# Rattus norvegicus Cd200r1, Cell surface glycoprotein CD200 receptor 1

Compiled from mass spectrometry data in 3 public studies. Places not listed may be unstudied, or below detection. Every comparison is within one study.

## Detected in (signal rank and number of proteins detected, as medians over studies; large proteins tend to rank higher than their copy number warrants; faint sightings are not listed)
blood; #860 of 1400 (1 study)
NR8383 cells; #2100 of 6000 (1 study)

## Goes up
6 h after oleic acid vs before treatment — lung tissue of rats — 2.2× (n=3)